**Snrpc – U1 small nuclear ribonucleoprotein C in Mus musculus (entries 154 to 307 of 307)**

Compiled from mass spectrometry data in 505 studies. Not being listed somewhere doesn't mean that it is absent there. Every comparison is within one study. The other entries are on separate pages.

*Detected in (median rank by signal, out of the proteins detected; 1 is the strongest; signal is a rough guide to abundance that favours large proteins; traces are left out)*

back skin: #2000 of 3600 (1 study)
striatum: #2500 of 5700 (5 studies, 910 to 6100)
gonadal white adipocytes: #2900 of 7600 (1 study)
BMA3.1A7 cells: #2400 of 5500 (1 study)
cortical thymic epithelial cells: #1800 of 2900 (1 study)
bone marrow-derived macrophages: #2600 of 6100 (9 studies, middle half 2100 to 3400)
dorsal root ganglion: #3100 of 8800 (2 studies, 2100 to 4200)
liver: #2400 of 5200 (50 studies, middle half 1800 to 2900)
blastocyst: #2400 of 5100 (2 studies, 1100 to 3600)
primary hepatocytes: #2400 of 4900 (2 studies, 1800 to 2900)
forebrain excitatory neurons: #2300 of 4700 (1 study)
KP-1 cells: #2000 of 3600 (1 study)
activated splenocytes: #2400 of 5000 (1 study)
peritoneal mast cells: #2300 of 4700 (1 study)
heart: #2300 of 4600 (11 studies, middle half 2000 to 2800)
hypothalamus: #2800 of 6300 (5 studies, 2000 to 3900)
subcutaneous white adipose tissue: #2900 of 6900 (2 studies, 2700 to 3100)
aorta: #2400 of 4600 (2 studies, 2200 to 2600)
KPK cells: #2100 of 3700 (1 study)
hippocampus: #2700 of 5700 (18 studies, middle half 2100 to 3100)
kidney glomerulus: #3300 of 8800 (1 study)
osteoclasts: #2100 of 3400 (1 study)
forebrain: #3100 of 7600 (1 study)
tendon: #2200 of 3600 (1 study)
neural retina: #2900 of 6200 (2 studies, 2500 to 3300)
LM3 cells: #2800 of 5800 (1 study)
corpus callosum: #2500 of 4500 (1 study)
Th17 cells: #2600 of 4600 (2 studies, 1200 to 3900)
small intestine: #3000 of 6000 (2 studies, 2600 to 3400)
muscle: #2300 of 3500 (1 study)
cortico-hippocampal neurons: #2400 of 3800 (1 study)
kidney: #2900 of 5200 (13 studies, middle half 1700 to 3100)
cortical neurons (Mus musculus with West Nile virus): #2800 of 4800 (1 study)
pericytes: #2900 of 5000 (1 study)
NSC-34 cells: #3200 of 6300 (1 study)
sciatic nerve: #3100 of 5800 (4 studies, 1900 to 4800)
gonadal adipose tissue: #3300 of 6400 (1 study)
bone marrow: #3300 of 6200 (3 studies, 1200 to 3400)
visceral adipose tissue: #3300 of 6300 (2 studies, 2700 to 4000)
B16-F10 cells: #3600 of 7400 (1 study)
epididymal white adipose tissue: #3300 of 6200 (3 studies, 2100 to 4100)
bone marrow inflammatory monocytes: #3500 of 6700 (1 study)
heart left ventricle: #2800 of 4200 (1 study)
lung tumor: #3100 of 5000 (2 studies, 2700 to 3400)
soleus muscle: #3000 of 4700 (2 studies, 2900 to 3000)
brown adipose tissue: #3400 of 6100 (3 studies, 2800 to 4000)
right ventricle: #3100 of 5000 (2 studies, 2800 to 3400)
diaphragm: #3500 of 6100 (1 study)
calvaria: #3000 of 4600 (1 study)
right atrium: #3300 of 5500 (1 study)
gastrocnemius muscle: #3100 of 4700 (2 studies, 2900 to 3300)
ML-1 cells: #3800 of 7000 (1 study)
preosteoclasts: #3400 of 5600 (1 study)
subcutaneous adipose tissue: #4300 of 8700 (1 study)
left ventricle: #3300 of 4900 (3 studies, 3000 to 3700)
hippocampal graft (Homo sapiens with Mus musculus): #4100 of 7600 (1 study)
proximal colon: #3600 of 5900 (1 study)
immortalized macrophages: #3300 of 4900 (1 study)
left atrium: #3500 of 5500 (1 study)
embryo head: #4100 of 7400 (1 study)
E0771 cells: #3800 of 6000 (1 study)
prefrontal cortex: #4000 of 6400 (1 study)
kidney tubules: #4000 of 6600 (1 study)
MEF cells: #3600 of 5100 (1 study)
N9 microglia: #4000 of 6300 (1 study)
cancer-associated fibroblasts: #3700 of 5500 (1 study)
lung fibroblasts: #4300 of 7100 (1 study)
distal colon: #4000 of 6000 (1 study)
thalamus: #4900 of 8800 (1 study)
ileum: #4200 of 6100 (1 study)

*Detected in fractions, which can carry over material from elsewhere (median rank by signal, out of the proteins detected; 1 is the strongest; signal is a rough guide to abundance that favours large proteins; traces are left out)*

Engelbreth-Holm-Swarm sarcoma, extracellular matrix: #160 of 1600 (1 study)
embryonic stem cells, acid-extracted histones: #170 of 1200 (1 study)
brain, nucleus: #210 of 1600 (2 studies, 40 to 370)
embryonic stem cells, nucleus: #430 of 6700 (1 study)
liver, pericentric heterochromatin: #240 of 2100 (1 study)
embryonic stem cells, nuclear extract: #310 of 3200 (2 studies, 300 to 320)
stem cells, chromatin: #410 of 4300 (1 study)
forebrain excitatory neurons, nucleus: #350 of 2100 (1 study)
liver, nucleus: #420 of 2800 (1 study)
brain, pericentric heterochromatin: #450 of 2800 (1 study)
embryonic fibroblasts, chromatin gradient fraction 3: #270 of 990 (1 study)
iKras PDAC cells, OOPS organic phase: #470 of 2600 (1 study)
embryonic fibroblasts, chromatin gradient fraction 4: #410 of 1900 (1 study)
small intestinal epithelial cells, membranes: #750 of 6400 (1 study)
embryonic fibroblasts, chromatin gradient fraction 2: #450 of 1900 (1 study)
pachytene/diplotene/diakinesis spermatocytes, chromatin: #530 of 2000 (1 study)
pluripotent stem cells, chromatin: #930 of 5600 (1 study)
embryonic stem cells, chromatin: #760 of 3200 (4 studies, 380 to 1100)
mesothelial cells, membranes: #1000 of 6000 (1 study)
GT1-7 cells, mitochondria: #820 of 3400 (1 study)
bone marrow neutrophils, neutrophil extracellular traps: #1100 of 4600 (1 study)
bone marrow, membranes: #1500 of 8500 (1 study)
kidney, nuclear extract: #1400 of 7200 (1 study)
cortical neuron soma, soma: #1300 of 5800 (1 study)
bone marrow, cytoplasm: #1400 of 7300 (1 study)
lung, nuclear extract: #1400 of 7400 (1 study)
early differentiated embryonic stem cells, chromatin: #1100 of 4200 (1 study)
brain microvessels, microvascular fragments: #1700 of 9100 (1 study)
liver, nuclear extract: #1500 of 6500 (1 study)

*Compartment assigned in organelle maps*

nucleus, non-chromatin: E14TG2a cells
nucleus: liver

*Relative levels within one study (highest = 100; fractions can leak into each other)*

microglia 100, BV-2 cells 33, cultured microglia 19
heart 100, kidney 63, lung 40, large intestine 40, down to subcutaneous white adipose tissue 10

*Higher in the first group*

activated vs naive — primary B cells from mouse lymph nodes — 2-fold (n=3)
blastocyst vs full-grown oocyte — blastocysts from C57BL/6J female x PWK/PhJ male mice, cultured in vitro from 8-cell embryos vs full-grown oocytes of C57BL/6J female mice — quantified only in Blastocyst (n=2)
GATA-2 -77 enhancer mutant vs wild type — FACS-sorted blood progenitor cells from mice — 1.5-fold (n=3)
120 h vs 0 h — mouse embryonic stem cell-derived gastruloids — 1.7-fold (n=3)
wild-type Citrobacter rodentium infection vs uninfected — intestinal epithelial cells isolated from the colon of mice — 1.7-fold (n=2)
unilateral ureteral obstruction vs sham operation — kidney of adult mice — 1.9-fold (n=5)
IgE and IL-4 vs untreated — cultured primary mouse mast cells — 1.6-fold (n=4)
IgE and IL-33 vs untreated — cultured primary mouse mast cells — 3.1-fold (n=4)
IL-4 and IL-33 vs untreated — cultured primary mouse mast cells — 4.2-fold (n=4)
IgE, IL-4 and IL-33 vs untreated — cultured primary mouse mast cells — 3.4-fold (n=4)
IFN-γ activation vs resting — phagosomes isolated from RAW264.7 mouse macrophages — quantified only in IFN-γ (n=3)

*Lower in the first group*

anti-CD40 + IL-4 (40 h) vs naive — B cells purified from lymph nodes of adult C57BL/6 mice — 1.5-fold (n=3)
anti-IgM + IL-4 (40 h) vs naive — B cells purified from lymph nodes of adult C57BL/6 mice — 1.6-fold (n=3)
Compound 27 Elovl1 inhibitor (5 days) vs vehicle — cytoplasmic fraction of bone marrow cells from INR leukemic mice co-cultured with bone marrow endothelial cells — 1.6-fold (n=3)
Ant2 knockout vs wild type — CD8 T cells from spleen of mice — quantified only in Wild type (n=5)
50 nM rapamycin (40 h) vs DMSO in Ctu1 knockout cells — mouse EPP2 pancreatic cancer cells with doxycycline-induced Cas9 — 1.5-fold (n=5)
type 2 diabetes (DMSO vehicle) vs healthy control — hippocampus of adult mice — 1.6-fold (n=4)
CMTR1 conditional knockout (Emx1-Cre) vs wild type — hippocampus of 10-week-old male mice — 1.4-fold (n=4)
day 4 neutrophils vs day 0 progenitors, control cells — neutrophils differentiated from mouse Hoxb8 cells for 4 days vs mouse Hoxb8 cell-derived progenitors, before differentiation — 1.8-fold (n=3)
4 weeks vs 1 week of age — kidney of C57BL/6J mice — 2-fold (n=10)
postnatal day 30 vs postnatal day 1, wild type — whole lenses of postnatal day 30 C57BL/6J mice vs whole lenses of postnatal day 1 C57BL/6J mice — 1.3-fold (n=3)
32 °C vs 37 °C, both in 350 mOsm/l medium — quiescent primary lung fibroblasts from mice, grown to confluence in culture — 1.3-fold (n=2)
postnatal day 15 vs day 10 — oocytes isolated from mouse ovaries — 1.7-fold (n=6)
postnatal day 21 vs day 15 — oocytes isolated from mouse ovaries — 2.2-fold (n=6)
beta-cell Vps41 knockout vs floxed control — pancreatic islets of female mice — 1.6-fold (n=3)
24 h 2D culture of primary hepatocytes vs whole liver — primary hepatocytes isolated from liver of adult male C57BL/6NTac mice and 2D-cultured vs liver of adult male C57BL/6NTac mice — 1.7-fold (n=8)
high-fat diet in low responders vs control diet — subcutaneous white adipose tissue of adult male C57BL/6 mice — 1.5-fold (n=5)

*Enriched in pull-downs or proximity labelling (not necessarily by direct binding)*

anti-RBM5 rabbit antibody pull-down vs no-antibody control, wild type — brain tissue of wild-type and R6/2 Huntington's disease model mice, co-immunoprecipitation — 2.1-fold (n=4)
NET RNA probe pull-down vs FLUC RNA probe pull-down — lysates of differentiated mouse CAD cells — 2.9-fold (n=4)
FUS pull-down vs control pull-down — affinity pull-downs from cultured mouse cells — 60-fold (n=4)
Klf2 pull-down vs control pull-down — nuclear extracts of mouse embryonic stem cells incubated with beads — 3.2-fold (n=2, technical repeats)
TRF2 ChIP vs IgG ChIP — ChIP pull-downs of crosslinked chromatin from mouse liver — quantified only in TRF2 ChIP (n=4)
wild-type SFPQ pull-down vs empty vector — co-immunoprecipitations from mouse N2A cells expressing HA-tagged human SFPQ variants or empty vector — 2.9-fold (n=4)
altSFPQ pull-down vs empty vector — co-immunoprecipitations from mouse N2A cells expressing HA-tagged human SFPQ variants or empty vector — 2.7-fold (n=4)
NLS-truncated SFPQ pull-down vs empty vector — co-immunoprecipitations from mouse N2A cells expressing HA-tagged human SFPQ variants or empty vector — 2.3-fold (n=4)
double-stranded ISD vs single-stranded ISD DNA — nucleic acid affinity pull-downs from lysates of mouse RAW 264.7 macrophages — 3.9-fold (n=4)
RNA:ISD hybrid vs single-stranded ISD DNA — nucleic acid affinity pull-downs from lysates of mouse RAW 264.7 macrophages — 4.6-fold (n=4)
5' cap ssRNA vs 5' hydroxyl ssRNA — nucleic acid affinity pull-downs from lysates of mouse RAW 264.7 macrophages — quantified only in ssRNA-CAP (n=4)
5' cap1 ssRNA vs 5' hydroxyl ssRNA — nucleic acid affinity pull-downs from lysates of mouse RAW 264.7 macrophages — quantified only in ssRNA-CAP1 (n=4)
p3xFlag-HMGB1 pull-down vs non-tagged HMGB1 control, both LPS-treated — anti-FLAG pull-downs from culture supernatant of mouse SIM-A9 microglial cells with doxycycline-induced HMGB1 expression — 2.7-fold (n=3)

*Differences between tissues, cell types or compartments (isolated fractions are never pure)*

isolated brain endothelial cells vs full brain tissue — Mus musculus — 3.2-fold higher (n=4)
cerebellum vs frontal cortex — Mus musculus — 1.6-fold higher (n=8)
nuclear extract vs cytosolic fraction — fractions of E14 mouse embryonic stem cells — 6.6-fold higher (n=2)
BFP-positive vs reporter-negative cells — FACS-sorted cells from mouse embryonic stem cell-derived gastruloids — 1.7-fold higher (n=3)
RFP-positive vs reporter-negative cells — FACS-sorted cells from mouse embryonic stem cell-derived gastruloids — 1.6-fold lower (n=3)
Lgr5-high cells vs Lgr5-low cells — Mus musculus — 1.8-fold higher (n=12)
nucleus vs cytosol — mouse neural stem cells — 1.8-fold higher (n=4)
pDC vs cDC1 — Mus musculus — 5.3-fold lower (n=4)
pDC vs cDC2 — Mus musculus — 2-fold higher (n=4)

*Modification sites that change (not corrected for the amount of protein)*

S17 phosphorylation (Q62241): HBSS starvation (1 h) vs fed DMEM, in ULK1-re-expressing cells — ULK1/ULK2 double knockout mouse embryonic fibroblasts — 2.2-fold lower (n=5)
S17 phosphorylation (Q62241): etoposide (0.5 µM, 4 h) vs untreated — mouse embryonic stem cells grown in SILAC medium — 6.4-fold lower (n=2)